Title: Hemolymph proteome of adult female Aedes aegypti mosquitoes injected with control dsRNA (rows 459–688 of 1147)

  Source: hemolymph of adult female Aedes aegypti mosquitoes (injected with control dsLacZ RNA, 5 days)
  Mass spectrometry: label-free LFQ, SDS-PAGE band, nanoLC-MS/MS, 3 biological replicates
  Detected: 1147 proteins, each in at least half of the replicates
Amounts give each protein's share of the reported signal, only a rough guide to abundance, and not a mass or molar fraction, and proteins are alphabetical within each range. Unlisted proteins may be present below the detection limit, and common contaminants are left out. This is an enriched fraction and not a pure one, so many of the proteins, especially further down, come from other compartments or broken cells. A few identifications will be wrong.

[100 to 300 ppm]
{"gene_name": "AAEL000109", "protein_id": "AAEL000109-PA", "name": "Enolase-phosphatase E1 (EC 3.1.3.77)(2,3-diketo-5-methylthio-1-phosphopentane phosphatase)"}
{"gene_name": "AAEL000219", "protein_id": "AAEL000219-PA", "name": "lactoylglutathione lyase"}
{"gene_name": "AAEL000424", "protein_id": "AAEL000424-PA", "name": "leucine aminopeptidase"}
{"gene_name": "AAEL000454", "protein_id": "AAEL000454-PB", "name": "isocitrate dehydrogenase"}
{"gene_name": "AAEL000549", "protein_id": "AAEL000549-PF", "name": "fibulin 1 and"}
{"gene_name": "AAEL001323", "protein_id": "AAEL001323-PB", "name": "unspecified product"}
{"gene_name": "AAEL001351", "protein_id": "AAEL001351-PA", "name": "unspecified product"}
{"gene_name": "AAEL001417", "protein_id": "AAEL001417-PA", "name": "leucine-rich immune protein (Short)"}
{"gene_name": "AAEL001432", "protein_id": "AAEL001432-PA", "name": "protein disulfide isomerase"}
{"gene_name": "AAEL001826", "protein_id": "AAEL001826-PA", "name": "odorant binding protein OBP8"}
{"gene_name": "AAEL001845", "protein_id": "AAEL001845-PB", "name": "short-chain dehydrogenase"}
{"gene_name": "AAEL002047", "protein_id": "AAEL002047-PA", "name": "40S ribosomal protein S10"}
{"gene_name": "AAEL002672", "protein_id": "AAEL002672-PA", "name": "Matrix metalloproteinase"}
{"gene_name": "AAEL002683", "protein_id": "AAEL002683-PA", "name": "aldehyde oxidase"}
{"gene_name": "AAEL003606", "protein_id": "AAEL003606-PA", "name": "purine biosynthesis protein 6, pur6"}
{"gene_name": "AAEL003666", "protein_id": "AAEL003666-PF", "name": "leukotriene a-4 hydrolase"}
{"gene_name": "AAEL003746", "protein_id": "AAEL003746-PA", "name": "4-Hydroxybutyrate CoA-transferase, putative"}
{"gene_name": "AAEL004059", "protein_id": "AAEL004059-PB", "name": "cystathionine beta-lyase"}
{"gene_name": "AAEL004301", "protein_id": "AAEL004301-PA", "name": "unspecified product"}
{"gene_name": "AAEL004575", "protein_id": "AAEL004575-PB", "name": "beta-galactosidase"}
{"gene_name": "AAEL004699", "protein_id": "AAEL004699-PA", "name": "unspecified product"}
{"gene_name": "AAEL004855", "protein_id": "AAEL004855-PA", "name": "ADP,ATP carrier protein"}
{"gene_name": "AAEL005037", "protein_id": "AAEL005037-PA", "name": "seryl-tRNA synthetase"}
{"gene_name": "AAEL005069", "protein_id": "AAEL005069-PA", "name": "ras-related protein Rab-1A, putative"}
{"gene_name": "AAEL005763", "protein_id": "AAEL005763-PC", "name": "lysosomal alpha-mannosidase (mannosidase alpha class 2b member 1)"}
{"gene_name": "AAEL005798", "protein_id": "AAEL005798-PA", "name": "ATP synthase subunit beta vacuolar"}
{"gene_name": "AAEL005951", "protein_id": "AAEL005951-PD", "name": "lipid storage droplets surface binding protein"}
{"gene_name": "AAEL006423", "protein_id": "AAEL006423-PA", "name": "Short form D7Cclu23 salivary protein"}
{"gene_name": "AAEL006834", "protein_id": "AAEL006834-PA", "name": "glutamate semialdehyde dehydrogenase"}
{"gene_name": "AAEL007549", "protein_id": "AAEL007549-PA", "name": "phosphatidylethanolamine-binding protein"}
{"gene_name": "AAEL007603", "protein_id": "Q8WPC2", "name": "Odorant-binding protein 10"}
{"gene_name": "AAEL007892", "protein_id": "AAEL007892-PA", "name": "xaa-pro aminopeptidase"}
{"gene_name": "AAEL008041", "protein_id": "AAEL008041-PB", "name": "bleomycin hydrolase"}
{"gene_name": "AAEL008106", "protein_id": "AAEL008106-PA", "name": "unspecified product"}
{"gene_name": "AAEL008192", "protein_id": "AAEL008192-PA", "name": "40S ribosomal protein S3"}
{"gene_name": "AAEL008216", "protein_id": "AAEL008216-PA", "name": "aconitase"}
{"gene_name": "AAEL008452", "protein_id": "AAEL008452-PA", "name": "alpha-amylase"}
{"gene_name": "AAEL008532", "protein_id": "AAEL008532-PA", "name": "Carboxylic ester hydrolase"}
{"gene_name": "AAEL008639", "protein_id": "AAEL008639-PF", "name": "unspecified product"}
{"gene_name": "AAEL009081", "protein_id": "AAEL009081-PA", "name": "unspecified product"}
{"gene_name": "AAEL009295", "protein_id": "AAEL009295-PA", "name": "lachesin"}
{"gene_name": "AAEL009359", "protein_id": "AAEL009359-PA", "name": "unspecified product"}
{"gene_name": "AAEL009387", "protein_id": "AAEL009387-PD", "name": "hexokinase"}
{"gene_name": "AAEL009389", "protein_id": "AAEL009389-PA", "name": "Transaldolase"}
{"gene_name": "AAEL009601", "protein_id": "AAEL009601-PA", "name": "pyridoxine kinase"}
{"gene_name": "AAEL009838", "protein_id": "AAEL009838-PB", "name": "glycogen debranching enzyme"}
{"gene_name": "AAEL010037", "protein_id": "AAEL010037-PB", "name": "phosphoglucomutase"}
{"gene_name": "AAEL010180", "protein_id": "AAEL010180-PA", "name": "unspecified product"}
{"gene_name": "AAEL010206", "protein_id": "AAEL010206-PA", "name": "xylulose kinase"}
{"gene_name": "AAEL010491", "protein_id": "AAEL010491-PA", "name": "fk506-binding protein"}
{"gene_name": "AAEL010814", "protein_id": "AAEL010814-PC", "name": "isocitrate dehydrogenase"}
{"gene_name": "AAEL010821", "protein_id": "AAEL010821-PA", "name": "60S ribosomal protein LP0"}
{"gene_name": "AAEL011584", "protein_id": "AAEL011584-PA", "name": "chaperonin-60kD, ch60"}
{"gene_name": "AAEL011633", "protein_id": "AAEL011633-PA", "name": "fibrinogen and fibronectin"}
{"gene_name": "AAEL011641", "protein_id": "AAEL011641-PA", "name": "transferrin"}
{"gene_name": "AAEL012110", "protein_id": "AAEL012110-PB", "name": "protease m1 zinc metalloprotease"}
{"gene_name": "AAEL012825", "protein_id": "AAEL012825-PA", "name": "bifunctional purine biosynthesis protein"}
{"gene_name": "AAEL012904", "protein_id": "AAEL012904-PA", "name": "rab gdp-dissociation inhibitor"}
{"gene_name": "AAEL013069", "protein_id": "AAEL013069-PA", "name": "guanine nucleotide-binding protein subunit beta-like protein"}
{"gene_name": "AAEL013221", "protein_id": "AAEL013221-PC", "name": "60S ribosomal protein L10a"}
{"gene_name": "AAEL013245", "protein_id": "AAEL013245-PC", "name": "Clip-Domain Serine Protease family B."}
{"gene_name": "AAEL013532", "protein_id": "AAEL013532-PA", "name": "unspecified product"}
{"gene_name": "AAEL014140", "protein_id": "AAEL014140-PA", "name": "Clip-Domain Serine Protease family B."}
{"gene_name": "AAEL014642", "protein_id": "AAEL014642-PB", "name": "E2 ubiquitin-conjugating enzyme, bendless"}
{"gene_name": "AAEL017012", "protein_id": "AAEL017012-PC", "name": "unspecified product"}
{"gene_name": "AAEL018346", "protein_id": "AAEL018346-PA", "name": "unspecified product"}
{"gene_name": "AAEL019618", "protein_id": "AAEL019618-PB", "name": "unspecified product"}
{"gene_name": "AAEL019707", "protein_id": "AAEL019707-PC", "name": "unspecified product"}
{"gene_name": "AAEL019727", "protein_id": "AAEL019727-PB", "name": "unspecified product"}
{"gene_name": "AAEL019937", "protein_id": "AAEL019937-PA", "name": "Superoxide dismutase"}
{"gene_name": "AAEL020238", "protein_id": "AAEL020238-PA", "name": "unspecified product"}
{"gene_name": "AAEL020470", "protein_id": "AAEL020470-PA", "name": "unspecified product"}
{"gene_name": "AAEL020749", "protein_id": "AAEL020749-PA", "name": "60S ribosomal protein L15/L27"}
{"gene_name": "AAEL020865", "protein_id": "AAEL020865-PB", "name": "unspecified product"}
{"gene_name": "AAEL021257", "protein_id": "AAEL021257-PB", "name": "unspecified product"}
{"gene_name": "AAEL022183", "protein_id": "AAEL022183-PC", "name": "unspecified product"}
{"gene_name": "AAEL022340", "protein_id": "AAEL022340-PA", "name": "unspecified product"}
{"gene_name": "AAEL022775", "protein_id": "AAEL022775-PA", "name": "unspecified product"}
{"gene_name": "AAEL022819", "protein_id": "AAEL022819-PD", "name": "unspecified product"}
{"gene_name": "AAEL023176", "protein_id": "AAEL023176-PA", "name": "unspecified product"}
{"gene_name": "AAEL024387", "protein_id": "AAEL024387-PA", "name": "Putative serine protease"}
{"gene_name": "AAEL024958", "protein_id": "AAEL024958-PA", "name": "unspecified product"}
{"gene_name": "AAEL025999", "protein_id": "AAEL025999-PA", "name": "40S ribosomal protein S17"}
{"gene_name": "AAEL027157", "protein_id": "AAEL027157-PA", "name": "unspecified product"}
{"gene_name": "AAEL029014", "protein_id": "AAEL029014-PA", "name": "unspecified product"}
{"gene_name": "AAEL029031", "protein_id": "AAEL029031-PA", "name": "unspecified product"}
{"gene_name": "VhaA", "protein_id": "O16109", "name": "V-type proton ATPase catalytic subunit A"}

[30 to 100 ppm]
{"gene": "AAEL000038", "accession": "AAEL000038-PA", "protein_name": "Clip-Domain Serine Protease family B."}
{"gene": "AAEL000055", "accession": "AAEL000055-PB", "protein_name": "unspecified product"}
{"gene": "AAEL000087", "accession": "AAEL000087-PB", "protein_name": "macroglobulin/complement"}
{"gene": "AAEL000293", "accession": "AAEL000293-PA", "protein_name": "ebna2 binding protein P100"}
{"gene": "AAEL000294", "accession": "AAEL000294-PA", "protein_name": "unspecified product"}
{"gene": "AAEL000328", "accession": "AAEL000328-PA", "protein_name": "unspecified product"}
{"gene": "AAEL000543", "accession": "AAEL000543-PA", "protein_name": "C-Type Lectin (CTLMA11) - mannose binding."}
{"gene": "AAEL000546", "accession": "AAEL000546-PA", "protein_name": "Carboxylic ester hydrolase"}
{"gene": "AAEL000636", "accession": "AAEL000636-PB", "protein_name": "unspecified product"}
{"gene": "AAEL000642", "accession": "AAEL000642-PA", "protein_name": "alpha-amylase"}
{"gene": "AAEL000993", "accession": "AAEL000993-PB", "protein_name": "dally"}
{"gene": "AAEL001030", "accession": "AAEL001030-PA", "protein_name": "S-formylglutathione hydrolase, putative"}
{"gene": "AAEL001084", "accession": "AAEL001084-PA", "protein_name": "Clip-Domain Serine Protease family B. Protease homologue."}
{"gene": "AAEL001094", "accession": "AAEL001094-PA", "protein_name": "unspecified product"}
{"gene": "AAEL001294", "accession": "AAEL001294-PA", "protein_name": "unspecified product"}
{"gene": "AAEL001316", "accession": "AAEL001316-PA", "protein_name": "Secreted protein"}
{"gene": "AAEL001508", "accession": "AAEL001508-PA", "protein_name": "unspecified product"}
{"gene": "AAEL001869", "accession": "AAEL001869-PA", "protein_name": "gmp synthase"}
{"gene": "AAEL002416", "accession": "AAEL002416-PB", "protein_name": "short-chain dehydrogenase"}
{"gene": "AAEL002501", "accession": "AAEL002501-PB", "protein_name": "protein disulfide isomerase"}
{"gene": "AAEL002510", "accession": "AAEL002510-PB", "protein_name": "serine hydroxymethyltransferase"}
{"gene": "AAEL002655", "accession": "AAEL002655-PA", "protein_name": "matrix metalloproteinase"}
{"gene": "AAEL002726", "accession": "AAEL002726-PB", "protein_name": "D7 protein, putative"}
{"gene": "AAEL002879", "accession": "AAEL002879-PB", "protein_name": "heterogeneous nuclear ribonucleoprotein r"}
{"gene": "AAEL002978", "accession": "AAEL002978-PD", "protein_name": "leucyl aminopeptidase, putative"}
{"gene": "AAEL003006", "accession": "AAEL003006-PC", "protein_name": "2-deoxyglucose-6-phosphate phosphatase"}
{"gene": "AAEL003233", "accession": "AAEL003233-PA", "protein_name": "unspecified product"}
{"gene": "AAEL003345", "accession": "AAEL003345-PA", "protein_name": "argininosuccinate lyase"}
{"gene": "AAEL003582", "accession": "AAEL003582-PA", "protein_name": "40S ribosomal protein S13"}
{"gene": "AAEL003658", "accession": "AAEL003658-PH", "protein_name": "laminin beta-2 chain"}
{"gene": "AAEL003664", "accession": "AAEL003664-PB", "protein_name": "lupus la ribonucleoprotein"}
{"gene": "AAEL003723", "accession": "AAEL003723-PA", "protein_name": "C-Type Lysozyme (Lys-A)."}
{"gene": "AAEL003781", "accession": "AAEL003781-PB", "protein_name": "zinc carboxypeptidase"}
{"gene": "AAEL004102", "accession": "AAEL004102-PA", "protein_name": "aldo-keto reductase"}
{"gene": "AAEL004242", "accession": "AAEL004242-PA", "protein_name": "juvenile hormone-inducible protein, putative"}
{"gene": "AAEL004343", "accession": "AAEL004343-PA", "protein_name": "odorant binding protein OBP19"}
{"gene": "AAEL004532", "accession": "AAEL004532-PA", "protein_name": "glyoxylate/hydroxypyruvate reductase"}
{"gene": "AAEL005084", "accession": "AAEL005084-PA", "protein_name": "tubulin beta chain"}
{"gene": "AAEL005093", "accession": "AAEL005093-PA", "protein_name": "Clip-Domain Serine Protease family B."}
{"gene": "AAEL005179", "accession": "AAEL005179-PA", "protein_name": "unspecified product"}
{"gene": "AAEL005384", "accession": "AAEL005384-PA", "protein_name": "phosphoribosylformylglycinamidine synthase, putative"}
{"gene": "AAEL005392", "accession": "AAEL005392-PA", "protein_name": "dihydropyridine-sensitive l-type calcium channel"}
{"gene": "AAEL005428", "accession": "AAEL005428-PA", "protein_name": "unspecified product"}
{"gene": "AAEL005460", "accession": "AAEL005460-PD", "protein_name": "alpha-galactosidase/alpha-n-acetylgalactosaminidase"}
{"gene": "AAEL005738", "accession": "AAEL005738-PA", "protein_name": "yellow protein precursor"}
{"gene": "AAEL005739", "accession": "AAEL005739-PA", "protein_name": "unspecified product"}
{"gene": "AAEL005748", "accession": "AAEL005748-PA", "protein_name": "elastase, putative"}
{"gene": "AAEL005749", "accession": "AAEL005749-PA", "protein_name": "lysosomal alpha-mannosidase (mannosidase alpha class 2b member 1)"}
{"gene": "AAEL005991", "accession": "AAEL005991-PB", "protein_name": "tricarboxylate transport protein"}
{"gene": "AAEL006136", "accession": "AAEL006136-PA", "protein_name": "serine protease, putative"}
{"gene": "AAEL006254", "accession": "AAEL006254-PB", "protein_name": "beta-1,3-glucuronyltransferase s, p"}
{"gene": "AAEL006446", "accession": "AAEL006446-PA", "protein_name": "trehalose-6-phosphate synthase"}
{"gene": "AAEL006516", "accession": "AAEL006516-PA", "protein_name": "vacuolar ATP synthase subunit h"}
{"gene": "AAEL006577", "accession": "AAEL006577-PA", "protein_name": "aspartyl-tRNA synthetase"}
{"gene": "AAEL006922", "accession": "AAEL006922-PA", "protein_name": "calponin/transgelin"}
{"gene": "AAEL007065", "accession": "AAEL007065-PD", "protein_name": "ADP-ribosylation factor 1"}
{"gene": "AAEL007103", "accession": "AAEL007103-PA", "protein_name": "leucine-rich immune protein (TM)"}
{"gene": "AAEL007135", "accession": "AAEL007135-PA", "protein_name": "peroxiredoxin 5, prdx5"}
{"gene": "AAEL007236", "accession": "AAEL007236-PA", "protein_name": "unspecified product"}
{"gene": "AAEL007283", "accession": "AAEL007283-PB", "protein_name": "acetyl-coa synthetase"}
{"gene": "AAEL007288", "accession": "AAEL007288-PD", "protein_name": "dynamin"}
{"gene": "AAEL007699", "accession": "AAEL007699-PG", "protein_name": "60S ribosomal protein L9"}
{"gene": "AAEL007765", "accession": "AAEL007765-PA", "protein_name": "Serine Protease Inhibitor (serpin) likely cleavage at K/R. Transcript A."}
{"gene": "AAEL007771", "accession": "AAEL007771-PB", "protein_name": "60S ribosomal protein L22"}
{"gene": "AAEL007778", "accession": "AAEL007778-PA", "protein_name": "leucine-rich transmembrane protein"}
{"gene": "AAEL007784", "accession": "AAEL007784-PA", "protein_name": "unspecified product"}
{"gene": "AAEL007910", "accession": "AAEL007910-PB", "protein_name": "unspecified product"}
{"gene": "AAEL007915", "accession": "AAEL007915-PC", "protein_name": "Moesin/ezrin/radixin homolog 1"}
{"gene": "AAEL007963", "accession": "AAEL007963-PB", "protein_name": "unspecified product"}
{"gene": "AAEL008006", "accession": "AAEL008006-PA", "protein_name": "3-hydroxyacyl-coa dehyrogenase"}
{"gene": "AAEL008105", "accession": "AAEL008105-PE", "protein_name": "glutamate cysteine ligase"}
{"gene": "AAEL008188", "accession": "AAEL008188-PA", "protein_name": "60S ribosomal protein L6"}
{"gene": "AAEL008291", "accession": "AAEL008291-PA", "protein_name": "unspecified product"}
{"gene": "AAEL008608", "accession": "AAEL008608-PB", "protein_name": "unspecified product"}
{"gene": "AAEL008849", "accession": "AAEL008849-PA", "protein_name": "selenophosphate synthase"}
{"gene": "AAEL008862", "accession": "AAEL008862-PA", "protein_name": "unspecified product"}
{"gene": "AAEL009173", "accession": "AAEL009173-PK", "protein_name": "fasciclin ii (fas ii)"}
{"gene": "AAEL009287", "accession": "AAEL009287-PB", "protein_name": ""}
{"gene": "AAEL009317", "accession": "AAEL009317-PB", "protein_name": ""}
{"gene": "AAEL009474", "accession": "AAEL009474-PA", "protein_name": "Peptidoglycan Recognition Protein (Short)"}
{"gene": "AAEL009507", "accession": "AAEL009507-PD", "protein_name": "glucose-6-phosphate 1-dehydrogenase"}
{"gene": "AAEL009554", "accession": "AAEL009554-PA", "protein_name": "unspecified product"}
{"gene": "AAEL009658", "accession": "AAEL009658-PF", "protein_name": "alpha,alpha-trehalase"}
{"gene": "AAEL009691", "accession": "AAEL009691-PA", "protein_name": "carboxylase:pyruvate/acetyl-coa/propionyl-coa"}
{"gene": "AAEL009747", "accession": "AAEL009747-PA", "protein_name": "40S ribosomal protein S18"}
{"gene": "AAEL009872", "accession": "AAEL009872-PA", "protein_name": "alanine aminotransferase"}
{"gene": "AAEL009994", "accession": "AAEL009994-PA", "protein_name": "60S ribosomal protein L4"}
{"gene": "AAEL010143", "accession": "AAEL010143-PA", "protein_name": "isocitrate dehydrogenase"}
{"gene": "AAEL010159", "accession": "AAEL010159-PA", "protein_name": "importin beta-3"}
{"gene": "AAEL010608", "accession": "AAEL010608-PC", "protein_name": "succinate dehydrogenase"}
{"gene": "AAEL010640", "accession": "AAEL010640-PA", "protein_name": "phosphoribosylamine-glycine ligase"}
{"gene": "AAEL010653", "accession": "AAEL010653-PA", "protein_name": "alpha-l-fucosidase"}
{"gene": "AAEL011309", "accession": "AAEL011309-PA", "protein_name": "orotidine-5-phosphate decarboxylase, putative"}
{"gene": "AAEL011587", "accession": "AAEL011587-PC", "protein_name": "60S ribosomal protein L27, putative"}
{"gene": "AAEL011778", "accession": "AAEL011778-PA", "protein_name": "WD-repeat protein"}
{"gene": "AAEL012035", "accession": "AAEL012035-PA", "protein_name": "vacuolar ATP synthase subunit e"}
{"gene": "AAEL012069", "accession": "AAEL012069-PD", "protein_name": "glutathione peroxidase"}
{"gene": "AAEL012092", "accession": "AAEL012092-PD", "protein_name": "leucine-rich repeat"}
{"gene": "AAEL012099", "accession": "AAEL012099-PC", "protein_name": "protease m1 zinc metalloprotease"}
{"gene": "AAEL012172", "accession": "Q16MW6", "protein_name": "S-methyl-5'-thioadenosine phosphorylase"}
{"gene": "AAEL012421", "accession": "AAEL012421-PB", "protein_name": "cadherin"}
{"gene": "AAEL012427", "accession": "AAEL012427-PC", "protein_name": "unspecified product"}
{"gene": "AAEL012585", "accession": "AAEL012585-PA", "protein_name": "60S ribosomal protein L7"}
{"gene": "AAEL012711", "accession": "AAEL012711-PB", "protein_name": "Clip-Domain Serine Protease family C."}
{"gene": "AAEL012855", "accession": "AAEL012855-PA", "protein_name": "unspecified product"}
{"gene": "AAEL012863", "accession": "AAEL012863-PA", "protein_name": "Predicted acetyltransferase"}
{"gene": "AAEL012996", "accession": "AAEL012996-PA", "protein_name": "rho guanine dissociation factor"}
{"gene": "AAEL013458", "accession": "AAEL013458-PF", "protein_name": "glutamine synthetase 1, 2 (glutamate-amonia ligase) (gs)"}
{"gene": "AAEL013656", "accession": "AAEL013656-PA", "protein_name": "bm-40 precursor"}
{"gene": "AAEL013703", "accession": "AAEL013703-PA", "protein_name": "trypsin"}
{"gene": "AAEL014204", "accession": "AAEL014204-PA", "protein_name": "6-phosphogluconolactonase"}
{"gene": "AAEL014238", "accession": "AAEL014238-PD", "protein_name": "aromatic amino acid decarboxylase"}
{"gene": "AAEL014253", "accession": "AAEL014253-PB", "protein_name": "unspecified product"}
{"gene": "AAEL014354", "accession": "AAEL014354-PA", "protein_name": "Clip-Domain Serine Protease family B."}
{"gene": "AAEL014452", "accession": "AAEL014452-PA", "protein_name": "acyl-coa dehydrogenase"}
{"gene": "AAEL015064", "accession": "AAEL015064-PB", "protein_name": "Small ubiquitin-related modifier"}
{"gene": "AAEL017315", "accession": "AAEL017315-PB", "protein_name": "unspecified product"}
{"gene": "AAEL017320", "accession": "AAEL017320-PA", "protein_name": "unspecified product"}
{"gene": "AAEL018208", "accession": "AAEL018208-PF", "protein_name": "unspecified product"}
{"gene": "AAEL018219", "accession": "AAEL018219-PC", "protein_name": "unspecified product"}
{"gene": "AAEL018664", "accession": "AAEL018664-PA", "protein_name": "cytochrome c oxidase subunit II"}
{"gene": "AAEL020264", "accession": "AAEL020264-PE", "protein_name": "unspecified product"}
{"gene": "AAEL020638", "accession": "AAEL020638-PF", "protein_name": "unspecified product"}
{"gene": "AAEL021180", "accession": "AAEL021180-PA", "protein_name": "unspecified product"}
{"gene": "AAEL021230", "accession": "AAEL021230-PB", "protein_name": "unspecified product"}
{"gene": "AAEL021422", "accession": "AAEL021422-PA", "protein_name": "60S ribosomal protein L18a"}
{"gene": "AAEL022609", "accession": "AAEL022609-PB", "protein_name": "unspecified product"}
{"gene": "AAEL023037", "accession": "AAEL023037-PB", "protein_name": "unspecified product"}
{"gene": "AAEL023229", "accession": "AAEL023229-PA", "protein_name": "unspecified product"}
{"gene": "AAEL024210", "accession": "AAEL024210-PA", "protein_name": "unspecified product"}
{"gene": "AAEL024434", "accession": "AAEL024434-PA", "protein_name": "60S ribosomal protein L13a"}
{"gene": "AAEL025199", "accession": "AAEL025199-PA", "protein_name": "unspecified product"}
{"gene": "AAEL025388", "accession": "AAEL025388-PA", "protein_name": "Superoxide dismutase"}
{"gene": "AAEL026217", "accession": "AAEL026217-PA", "protein_name": "unspecified product"}
{"gene": "AAEL027694", "accession": "AAEL027694-PC", "protein_name": "unspecified product"}
{"gene": "AAEL027978", "accession": "AAEL027978-PL", "protein_name": "unspecified product"}
{"gene": "AAEL028043", "accession": "AAEL028043-PB", "protein_name": "60S ribosomal protein L28, putative"}
{"gene": "AAEL028182", "accession": "AAEL028182-PA", "protein_name": "unspecified product"}
{"gene": "AAEL029084", "accession": "AAEL029084-PA", "protein_name": "unspecified product"}
{"gene": "AMY1", "accession": "P53354", "protein_name": "Alpha-amylase I"}
{"gene": "Gnpda1", "accession": "Q16HW7", "protein_name": "Glucosamine-6-phosphate deaminase"}
{"gene": "MAL1", "accession": "P13080", "protein_name": "Salivary alpha-glucosidase"}
{"gene": "RpL5", "accession": "Q1HQU2", "protein_name": "Large ribosomal subunit protein uL18"}